== Bacillus subtilis RNA polymerase sigma-H factor (sigH) ==

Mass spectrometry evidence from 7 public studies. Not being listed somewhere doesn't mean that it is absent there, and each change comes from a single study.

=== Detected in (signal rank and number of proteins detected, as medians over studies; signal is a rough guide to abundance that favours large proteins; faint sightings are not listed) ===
* pellicle biofilm  rank 1200 of 2500 (1 study)
* cultured cells  rank 1000 of 1700 (5 studies, 670 to 1200)

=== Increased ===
* Bacillus subtilis PY79 wild-type cells | 3% ethanol (60 min) vs untreated | 2× (n=3)
* Bacillus subtilis PY79 cells with clean deletion of rsbRA-rsbS and all other stressosome components | 3% ethanol (60 min) vs untreated, in stressosome deletion strain | 2.1× (n=3)
* Bacillus subtilis cultures grown in LB medium at 37 °C | 60 min at 54 °C vs before heat shock, wild type | 1.9× (n=3)
* Bacillus subtilis cultures grown in LB medium at 37 °C | 60 min at 54 °C vs before heat shock, ymcA deletion | 2.6× (n=3)

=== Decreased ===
* Bacillus subtilis 168 cells grown in LB | ymcA deletion vs wild type, late exponential phase | 2.1× (n=4)
* pellicle biofilm of Bacillus subtilis NCIB 3610 | 32 h vs 8 h of biofilm growth | 1.8× (n=3)